CHGA (Chromogranin-A) in Sus scrofa [F1SD66]

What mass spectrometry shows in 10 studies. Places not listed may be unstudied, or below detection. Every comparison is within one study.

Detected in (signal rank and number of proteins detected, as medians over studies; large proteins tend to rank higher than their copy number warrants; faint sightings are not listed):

adenohypophysis	rank 61 of 2600 (1 study)
cerebrospinal fluid	rank 51 of 740 (1 study)
pancreas	rank 260 of 6500 (2 studies, 120 to 400)
duodenum	rank 240 of 3500 (1 study)
stomach pylorus	rank 340 of 3000 (1 study)
anterior pituitary cells	rank 620 of 6400 (1 study)
stomach fundus	rank 520 of 2400 (1 study)
ileum	rank 640 of 3300 (1 study)
blood plasma	rank 390 of 1000 (1 study)
distal colon	rank 800 of 3200 (1 study)
granulosa cells	rank 1300 of 3100 (1 study)
proximal colon	rank 1600 of 3500 (1 study)
cecum	rank 1700 of 3500 (1 study)
jejunum	rank 1800 of 3500 (1 study)
cerebral cortex	rank 2300 of 4600 (1 study)
right atrium	rank 2800 of 5200 (1 study)
left atrium	rank 3200 of 5200 (1 study)
caudate nucleus	rank 3500 of 5100 (1 study)

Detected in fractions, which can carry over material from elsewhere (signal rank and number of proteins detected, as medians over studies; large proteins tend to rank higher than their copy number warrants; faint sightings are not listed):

gastric parietal cells, stimulation-associated vesicles	rank 700 of 2400 (1 study)

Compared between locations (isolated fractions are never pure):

gastrointestinal mucus of adult pig; distal colon vs proximal colon: 1.7-fold higher (n=3)
heart tissue biopsies of pigs; right atrium vs right ventricle: quantified only in right atrium (n=3)